12-oxophytodienoate reductase 1 (OPR1) in Arabidopsis thaliana

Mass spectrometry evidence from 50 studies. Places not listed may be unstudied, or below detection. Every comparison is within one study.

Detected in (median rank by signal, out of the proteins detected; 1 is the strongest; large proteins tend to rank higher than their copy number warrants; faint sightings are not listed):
  leaf epidermis (Arabidopsis thaliana with Fusarium graminearum): #210 of 3600 (1 study)
  root: #280 of 5700 (6 studies, 100 to 4400)
  leaf epidermis: #230 of 3700 (1 study)
  seedling (Arabidopsis thaliana with Actinacidiphila bryophytorum): #310 of 2400 (1 study)
  seedling (Arabidopsis thaliana with Actinacidiphila cocklensis): #320 of 2400 (1 study)
  seedling: #700 of 3800 (17 studies, middle half 460 to 1000)
  leaf trichomes: #530 of 940 (1 study)
  shoot: #1400 of 4400 (5 studies, 1200 to 2800)
  cultured cells: #1300 of 3500 (1 study)
  whole plant: #1500 of 4600 (5 studies, 950 to 2600)
  leaf: #1300 of 3000 (9 studies, middle half 990 to 1500)
  rosette: #1400 of 3800 (3 studies, 1100 to 1600)
  seed: #3400 of 7800 (1 study)

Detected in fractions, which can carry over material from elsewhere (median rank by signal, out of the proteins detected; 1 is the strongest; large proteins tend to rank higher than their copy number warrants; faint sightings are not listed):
  leaf apoplast, apoplastic fluid (Arabidopsis thaliana with Albugo laibachii): #380 of 2000 (1 study)
  hypocotyl, cytosol: #470 of 2900 (1 study)
  leaf, ammonium sulfate fraction: #370 of 1300 (1 study)
  cultured cells, clathrin-coated vesicles: #710 of 3400 (1 study)
  cell suspension culture, soluble fraction: #1400 of 6000 (1 study)

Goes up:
  proUBQ10::sfGFP-MfnG (OMY-producing) vs wild type [shoots of 14-day-old Arabidopsis thaliana seedlings grown on MS Gelzan plates]: 2.5-fold (n=3)
  nitrogen starvation vs control with nitrogen [Arabidopsis thaliana Col-0 plants]: 3.4-fold (n=4)
  nitrogen starvation vs control with nitrogen, in atg5 knockout [Arabidopsis thaliana plants]: 2.8-fold (n=4)
  nitrogen starvation vs control with nitrogen, in atg7 knockout [Arabidopsis thaliana plants]: 2.2-fold (n=4)
  nitrogen starvation vs control with nitrogen, in atg8 nine-gene mutant [Arabidopsis thaliana plants]: 3.1-fold (n=4)

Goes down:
  phosphate vs phosphite [Arabidopsis thaliana suspension cell cultures]: 1.6-fold (n=4)
  cold (5 °C, 7 days) in the dark vs 20 °C at standard light, both with dexamethasone [leaves of hydroponically grown Arabidopsis thaliana plants carrying dexamethasone-inducible Agrobacterium ipt (DEX:IPT)]: 1.7-fold
  pNHP2 line vs wild type [leaves of 28-day-old Arabidopsis thaliana plants]: 1.6-fold (n=3)
  G. diazotrophicus PAL5 volatiles (21 days) vs no volatiles [roots of Arabidopsis thaliana seedlings]: 2.2-fold (n=3)
  10 mM KNO3 vs 1 mM KNO3, in Col-0 wild type [roots of 11-day-old Arabidopsis thaliana seedlings]: 2.5-fold (n=4)
  10 mM KNO3 vs 1 mM KNO3, in nlp7 mutant [roots of 11-day-old Arabidopsis thaliana seedlings]: 2.1-fold (n=4)
  10 mM KNO3 vs 1 mM KNO3, in anac mutant [roots of 11-day-old Arabidopsis thaliana seedlings]: 3.2-fold (n=3)
  clpc1 mutant vs wild type [seedlings of Arabidopsis thaliana Col-0]: 1.7-fold (n=3)
  gun1-101 clpc1 double mutant (20 days) vs wild type (11 days) [seedlings of Arabidopsis thaliana Col-0]: 1.6-fold (n=3)
  150 mM NaCl for 2 days vs untreated, in Col-0 [seedlings of Arabidopsis thaliana Col-0]: 2.2-fold (n=3)
  chs5 mutant vs Col-0 wild type, both mock-inoculated [axenic Arabidopsis thaliana seedlings grown in vitro for 24 days]: 1.8-fold (n=3)
  var1-1 mutant vs wild type, under cold stress at 12 °C [whole Arabidopsis thaliana plants]: 5.9-fold (n=3)
  light-grown vs dark-grown [Arabidopsis thaliana cell suspension cultures]: quantified only in dark (n=4)